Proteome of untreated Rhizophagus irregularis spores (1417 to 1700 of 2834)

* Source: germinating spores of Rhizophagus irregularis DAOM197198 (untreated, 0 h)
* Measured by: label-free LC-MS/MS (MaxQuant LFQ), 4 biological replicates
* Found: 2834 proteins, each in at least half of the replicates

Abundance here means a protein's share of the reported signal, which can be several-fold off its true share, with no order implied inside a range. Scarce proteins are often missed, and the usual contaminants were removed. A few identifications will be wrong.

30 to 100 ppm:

| Gene | Protein |
| --- | --- |
| BNA1 | 3-hydroxyanthranilate 3,4-dioxygenase |
| CRN1 | Crinkler effector protein 1 |
| GLOINDRAFT_104031 | Uncharacterized protein |
| GLOINDRAFT_106157 | Molybdopterin binding domain-containing protein |
| GLOINDRAFT_133680 | NAD(P)H-hydrate epimerase |
| GLOINDRAFT_1446 | Conserved cobw/hypb/ureg nucleotide binding domain protein |
| GLOINDRAFT_144682 | Protein transport protein SEC9 |
| GLOINDRAFT_170145 | Clavaminate synthase-like protein |
| GLOINDRAFT_26762 | NADH dehydrogenase Fe-S protein 6 |
| GLOINDRAFT_278943 | Acyl-coa dehydrogenase |
| GLOINDRAFT_27981 | Complement component 1 Q subcomponent-binding protein, mitochondrial |
| GLOINDRAFT_310516 | Actin-related protein 10 |
| GLOINDRAFT_317699 | Cytochrome p450 monooxygenase |
| GLOINDRAFT_334995 | Serine/threonine protein kinase |
| GLOINDRAFT_342126 | Importin-7 |
| GLOINDRAFT_342867 | Neuronal calcium sensor 1 |
| GLOINDRAFT_348377 | Acyltransferase |
| GLOINDRAFT_349696 | Diazepam binding inhibitor |
| GLOINDRAFT_350075 | Uncharacterized protein |
| GLOINDRAFT_350153 | Serine/threonine protein kinase |
| GLOINDRAFT_38790 | Tpr repeat protein oca3/ ER membrane protein complex ecm2 |
| GLOIN_2v1016968 | Aldo/keto reductase |
| GLOIN_2v1157842 | Actin-related protein 2/3 complex subunit 5 |
| GLOIN_2v136030 | Protein YOP1 |
| GLOIN_2v1448165 | Riboflavin synthase alpha |
| GLOIN_2v1454928 | Exosome complex component RRP43 |
| GLOIN_2v1473918 | Cell death-inducing p53-target protein 1-like |
| GLOIN_2v1477498 | Alpha carbonic anhydrase |
| GLOIN_2v1482172 | Acid phosphatase |
| GLOIN_2v1487072 | Dynein intermediate chain |
| GLOIN_2v1490497 | ETC complex I subunit conserved region-domain-containing protein |
| GLOIN_2v1492927 | Clathrin light chain |
| GLOIN_2v1497197 | Dynein light chain Tctex-type 1 |
| GLOIN_2v1499658 | Glutathione S-transferase |
| GLOIN_2v1506718 | Histone H4 |
| GLOIN_2v1506759 | Integral membrane protein 25d9-6 |
| GLOIN_2v1506770 | NADPH--cytochrome P450 reductase |
| GLOIN_2v1508456 | Glutathione S-transferase |
| GLOIN_2v1512308 | Beta-galactosidase e |
| GLOIN_2v1513920 | Delta-actitoxin-ate1a-like |
| GLOIN_2v1520186 | Orotidine 5-phosphate decarboxylase |
| GLOIN_2v1521551 | ADP-ribosylation factor family-domain-containing protein |
| GLOIN_2v1522529 | Peptidase S8/S53 domain-containing protein |
| GLOIN_2v1526485 | Glutamate 5-kinase |
| GLOIN_2v1527606 | Acyl-protein thioesterase 1 |
| GLOIN_2v1540340 | Ribosomal protein L37 |
| GLOIN_2v1542363 | 3-phosphoinositide dependent protein kinase-1 |
| GLOIN_2v1544279 | Uncharacterized protein |
| GLOIN_2v1550612 | Ubiquitin-conjugating enzyme E2 |
| GLOIN_2v1552565 | Uncharacterized protein |
| GLOIN_2v1552615 | HD domain-containing protein |
| GLOIN_2v1553755 | H/ACA ribonucleoprotein complex subunit NOP10 |
| GLOIN_2v1553782 | Soluble nsf attachment protein gamma isoform |
| GLOIN_2v1556657 | NADH dehydrogenase (Ubiquinone) 1 alpha subcomplex assembly factor 3 |
| GLOIN_2v1563186 | Dihydroorotate dehydrogenase (quinone), mitochondrial |
| GLOIN_2v1564262 | Phosphoribosyltransferase-like protein |
| GLOIN_2v1564430 | Mitochondrial import inner membrane translocase subunit TIM9 |
| GLOIN_2v1564731 | Guanine nucleotide binding protein, alpha subunit |
| GLOIN_2v1570534 | Mitochondrion protein |
| GLOIN_2v1570551 | DNA helicase |
| GLOIN_2v1573173 | Conserved fungal protein |
| GLOIN_2v1575591 | Small RNA-binding pol III transcript stabilizing-like protein |
| GLOIN_2v1577674 | Dynein light chain roadblock |
| GLOIN_2v1578234 | Protein phosphatase methylesterase 1 |
| GLOIN_2v1578656 | Mitochondrial Rho GTPase |
| GLOIN_2v1579400 | GTPase imap family member 4-like |
| GLOIN_2v1582707 | DUF727 domain-containing protein |
| GLOIN_2v1586848 | Aaa family ATPase |
| GLOIN_2v1587390 | SAM domain-containing protein |
| GLOIN_2v1587599 | Midasin |
| GLOIN_2v1595514 | Uncharacterized protein |
| GLOIN_2v1603328 | Metallo-beta-lactamase superfamily protein |
| GLOIN_2v1605891 | Ubiquitin-like protein SMT3 |
| GLOIN_2v1609195 | RHEB small monomeric GTPase |
| GLOIN_2v1615757 | Poly(A)+ RNA export protein |
| GLOIN_2v1620510 | Expressed protein |
| GLOIN_2v1623197 | Acyl carrier protein |
| GLOIN_2v1624664 | Dlpa domain protein |
| GLOIN_2v1627846 | Protein-vacuolar targeting-related protein |
| GLOIN_2v1629159 | Acyl-coenzyme A oxidase |
| GLOIN_2v1635085 | Putative defense protein hdd11-like |
| GLOIN_2v1635115 | Non-specific serine/threonine protein kinase |
| GLOIN_2v1638977 | Mismatch base pair and cruciform DNA recognition protein hmp1 |
| GLOIN_2v1641644 | Aldo/keto reductase |
| GLOIN_2v1641931 | Kelch repeat protein |
| GLOIN_2v1646252 | Hsp70 family protein |
| GLOIN_2v1651649 | Prefoldin alpha subunit |
| GLOIN_2v1651811 | Cleavage and polyadenylation specificity factor subunit 5 |
| GLOIN_2v1654890 | 60S ribosomal protein L44 |
| GLOIN_2v1655297 | Uncharacterized protein |
| GLOIN_2v1664247 | Nuclear pore complex protein An-Nup82 |
| GLOIN_2v1668171 | Ubiquitin conjugating enzyme E2 |
| GLOIN_2v1670410 | Glutamine-dependent NAD(+) synthetase |
| GLOIN_2v1673655 | Uncharacterized protein |
| GLOIN_2v1673741 | Calcium-binding protein |
| GLOIN_2v1676331 | Cystathionine beta-lyase |
| GLOIN_2v1677995 | Pyridoxamine 5-phosphate oxidase |
| GLOIN_2v1678379 | Hsp70 family protein |
| GLOIN_2v1679706 | Mitochondrial import inner membrane translocase subunit TIM44 |
| GLOIN_2v1686691 | Trafficking protein particle complex subunit 10 |
| GLOIN_2v1689705 | Sam-dependent methyltransferase |
| GLOIN_2v1691143 | DUF676 domain-containing protein |
| GLOIN_2v1694196 | Patatin family |
| GLOIN_2v1697745 | Ctg1 protein |
| GLOIN_2v1698109 | Alginate lyase |
| GLOIN_2v1699067 | NADH dehydrogenase |
| GLOIN_2v1700779 | Protein mmf1 |
| GLOIN_2v1702389 | Putative membrane protein |
| GLOIN_2v1704924 | Protein HIR |
| GLOIN_2v1709121 | SAM domain-containing protein |
| GLOIN_2v1714929 | Plasma membrane stress response protein |
| GLOIN_2v1715271 | U2 small nuclear ribonucleoprotein B |
| GLOIN_2v1718960 | Uncharacterized protein |
| GLOIN_2v1721473 | Retinol dehydrogenase 12-like |
| GLOIN_2v1724378 | Uridine kinase |
| GLOIN_2v1726810 | Nucleoside phosphorylase domain-containing protein |
| GLOIN_2v1726945 | Pq loop repeat protein |
| GLOIN_2v1733044 | Mynd domain protein |
| GLOIN_2v1742216 | AP-1 adaptor complex subunit mu, putative |
| GLOIN_2v1742901 | Kinase-like domain-containing protein |
| GLOIN_2v1742988 | Aquaporin 2 |
| GLOIN_2v1744924 | CPSF A subunit region-domain-containing protein |
| GLOIN_2v1745457 | Eukaryotic translation initiation factor 2C 2 |
| GLOIN_2v1761757 | Duf953 family protein |
| GLOIN_2v1764674 | WW domain-containing oxidoreductase |
| GLOIN_2v1765251 | Chalcone related protein |
| GLOIN_2v1767369 | Uncharacterized protein |
| GLOIN_2v1769018 | Aminotransferase family protein |
| GLOIN_2v1771393 | Ubiquinol-cytochrome c reductase subunit 10 |
| GLOIN_2v1771552 | Uncharacterized protein |
| GLOIN_2v1772450 | Dynactin complex subunit, dynamitin (Predicted) |
| GLOIN_2v1774392 | G domain-containing protein |
| GLOIN_2v1774473 | Uncharacterized protein |
| GLOIN_2v1774771 | NADH-ubiquinone oxidoreductase 12 kDa subunit |
| GLOIN_2v1777937 | Cora family metal ion transporter |
| GLOIN_2v1779294 | Uncharacterized protein |
| GLOIN_2v1781137 | Ammonium transporter |
| GLOIN_2v1783171 | NADH-ubiquinone oxidoreductase subunit |
| GLOIN_2v1783402 | NAD dependent epimerase/dehydratase |
| GLOIN_2v1783844 | Ubx domain-containing protein 2 |
| GLOIN_2v1815106 | Adenylate kinase |
| GLOIN_2v1845506 | Hsp70 family protein |
| GLOIN_2v1854539 | Aldehyde dehydrogenase |
| GLOIN_2v1856709 | Leucine-rich repeat-domain-containing protein |
| GLOIN_2v1869305 | NUDIX hydrolase domain-like protein |
| GLOIN_2v370318 | Heat shock protein 70 family |
| GLOIN_2v689775 | Carrier protein ymc2, mitochondrial |
| RIR_0023700 | Homoserine kinase |
| RIR_0024500 | Pyrroline-5-carboxylate reductase |
| RIR_0052100 | Cbd9-like protein |
| RIR_0150400 | Dnaj chaperone protein |
| RIR_0164000 | Ribonuclease |
| RIR_0174000 | Phosphoribosylglycinamide formyltransferase |
| RIR_0184400 | Sphingolipid long chain base-responsive protein pil1 |
| RIR_0185100 | Integral peroxisomal membrane peroxin |
| RIR_0187800 | Universal stress protein |
| RIR_0261600 | Uncharacterized protein |
| RIR_0272600 | Trehalase |
| RIR_0290200 | Duf866 domain protein |
| RIR_0290800 | Ariadne-1 |
| RIR_0290900 | Ariadne-1 |
| RIR_0291500 | Sensor for misfolded ER glycoproteins Yos9 (Predicted) |
| RIR_0340500 | Pseudouridine 5-phosphatase |
| RIR_0346800 | 6-phosphofructo-2-kinase/fructose-2, 6-bisphosphatase bifunctional enzyme |
| RIR_0356800 | Solute carrier family 25 (Mitochondrial carnitine/acylcarnitine transporter), member 20/29 |
| RIR_0362200 | RNA-binding domain-containing protein |
| RIR_0369500 | Diaminopimelate epimerase |
| RIR_0433800 | Poly(RC)-binding protein 2/3/4 |
| RIR_0640600 | Chitin synthase |
| RIR_0644000 | Actin-binding protein ipp-like |
| RIR_0648000 |  |
| RIR_0689600 | Geranylgeranyl transferase type-2 subunit alpha |
| RIR_0717100 | Mitochondrial RNA-binding protein |
| RIR_0718600 | Ubiquitin-activating enzyme E1-like |
| RIR_0757300 | E2 ubiquitin-conjugating enzyme |
| RIR_0835600 | Chromatin remodeling complex ATPase subunit |
| RIR_0846000 | Trafficking protein particle complex subunit |
| RIR_0853200 | Ankyrin repeat protein |
| RIR_0857800 | Copii-coated vesicle component |
| RIR_0967400 | Aryl-alcohol dehydrogenase aad14 |
| RIR_1018700 | Glutamine synthetase |
| RIR_1019100 | Ubiquitin thioesterase OTU1 |
| RIR_1034600 | Uncharacterized protein |
| RIR_1040900 | Metaxin |
| RIR_1045300 | N-acylethanolamine amidohydrolase |
| RIR_1060900 | TRAPP complex core subunit BET3 |
| RIR_1063600 | Ubiquitin C |
| RIR_1086400 | Alpha/beta superfamily hydrolase |
| RIR_1088510 |  |
| RIR_1100500 | Phosphatase 1 regulatory subunit SDS22 |
| RIR_1101400 | Phospholipid-transporting ATPase |
| RIR_1103700 | Serum paraoxonase/arylesterase family protein |
| RIR_1109900 | Uncharacterized protein |
| RIR_1186300 | Uncharacterized protein |
| RIR_1195700 | Serine/threonine protein kinase |
| RIR_1244500 | Ribonucloprotein |
| RIR_1254000 | Serine/threonine protein kinase |
| RIR_1266600 | Importin-5 |
| RIR_1273900 | RNA binding protein |
| RIR_1283300 | Polyamine n-acetyltransferase |
| RIR_1283800 | RING-box protein 1 |
| RIR_1316600 | Btb/poz domain-containing protein 19 |
| RIR_1339900 | Kelch-like protein 17 |
| RIR_1350800 | Acetyl-CoA C-acyltransferase |
| RIR_1566900 | Nf-x1 finger and helicase domain protein |
| RIR_1591800 | Ndt80 / phog like DNA-binding family protein |
| RIR_1672000 | Tat pathway signal sequence domain protein |
| RIR_1674300 | Clip-associating protein 1 |
| RIR_1693800 | Ubiquitin-like protein |
| RIR_1700200 | Uncharacterized protein |
| RIR_1728500 | 3-hydroxy acid dehydrogenase / malonic semialdehyde reductase |
| RIR_1771500 | Serine/threonine protein kinase |
| RIR_1784800 | NADH dehydrogenase |
| RIR_1797800 | Sphinganine-1-phosphate aldolase |
| RIR_1818500 | Endoplasmic reticulum translocation protein sec62 |
| RIR_1925800 | Diacylglycerol o-acyltransferase |
| RIR_1943100 | Mitochondrial import inner membrane translocase subunit TIM50 |
| RIR_1955600 | cAMP-dependent protein kinase regulatory subunit |
| RIR_1973900 | Acidic leucine-rich nuclear phosphoprotein 32 family member b isoform x3 |
| RIR_1978400 | Serine/threonine protein kinase |
| RIR_1986800 | Alkaline phosphatase |
| RIR_1991600 | Arm repeat-containing protein |
| RIR_1994300 | Nuclear segregation protein bfr1 |
| RIR_2007900 | F-box/lrr-repeat protein 14 |
| RIR_2026100 | Uncharacterized protein |
| RIR_2188200 | Putative Prolactin regulatory element-binding protein |
| RIR_2221000 | Kelch-like protein 21 |
| RIR_2222600 | Btb/poz domain-containing protein 9 |
| RIR_2230000 | Bifunctional cysteine synthase/O-acetylhomoserine aminocarboxypropyltransferase MET17 |
| RIR_2235200 | Bifunctional cysteine synthase/O-acetylhomoserine aminocarboxypropyltransferase MET17 |
| RIR_2243200 | Hypothetical integral membrane protein |
| RIR_2243400 | Leucine-rich repeat-containing protein 40 isoform x1 |
| RIR_2253000 | Kelch-like protein 17 |
| RIR_2343000 | Protein serine/threonine kinase |
| RIR_2369300 | Ubiquitin-conjugating enzyme E2 R |
| RIR_2374800 | Uncharacterized protein |
| RIR_2452300 | Apoptosis inhibitor 5 |
| RIR_2455300 | Cation-transporting ATPase |
| RIR_2505300 | ADP-ribose pyrophosphatase |
| RIR_2557700 | Ndt80 / phog like DNA-binding family protein |
| RIR_2561000 | Cell wall chitin catabolism-related protein |
| RIR_2564800 | SNAP receptor, synaptobrevin |
| RIR_2567500 | Phosphatidylserine decarboxylase |
| RIR_2596200 | Kh domain containing protein |
| RIR_2596400 | Cytoplasm protein |
| RIR_2638700 | Cytochrome p450 |
| RIR_2638900 | Arylesterase / paraoxonase |
| RIR_2639900 | Replication factor C subunit 1 |
| RIR_2653000 | ATP phosphoribosyltransferase |
| RIR_2655500 | Solute carrier family 31 (Copper transporter), member 1 |
| RIR_2664500 | ADP-sugar pyrophosphatase / 8-oxo-dGDP phosphatase |
| RIR_2681300 | Aldo/keto reductase |
| RIR_2738500 | Sdr family oxidoreductase |
| RIR_2740200 | Rho family GTPase Rho1 |
| RIR_2778600 | Mynd domain protein |
| RIR_2791000 | Uncharacterized protein |
| RIR_2820800 | Mannosyltransferase |
| RIR_2857700 | Uncharacterized protein |
| RIR_2863100 | DnaJ homolog subfamily C member 2 |
| RIR_2878200 | Pre-mRNA-processing factor 6 |
| RIR_2897500 | Stromal cell-derived factor 2 |
| RIR_2915000 | Uncharacterized protein |
| RIR_3015500 | ATPase_2 domain-containing protein |
| RIR_3050100 | Gdsl lipase/acylhydrolase family protein |
| RIR_3062900 | Nipsnap family protein |
| RIR_3076700 | Tubulin folding cofactor c |
| RIR_3110600 | Iron-sulfur cluster biogenesis iba57-like protein |
| RIR_3154500 | Uncharacterized protein |
| RIR_3186500 | 2-hydroxychromene-2-carboxylate isomerase |
| RIR_3242000 | NAD binding rossmann fold oxidoreductase |
| RIR_3251800 | Uncharacterized protein |
| RIR_3268600 | DNA helicase |
| RIR_3272500 | Actin cytoskeleton organization protein app1 |
| RIR_3273500 | Replication factor C subunit 2/4 |
| RIR_3320600 | Serine/threonine protein kinase |
| RIR_3340900 | Btb/poz domain-containing protein 19-like |
| RIR_3349600 | Fmn-binding split barrel |
| RIR_3374700 | Nucleolin |
| RIR_3412300 | Sporulation associated protein |
| RIR_3475600 | Cellular nucleic acid-binding protein |
| RIR_3481600 | G2/m phase checkpoint control protein sum2 |
| RIR_3517800 | Nuclear cap-binding protein subunit 1 |
| RIR_3519100 | Phosphatidylinositol 4-kinase A |
| RIR_3519200 | Vacuolar protein 8 |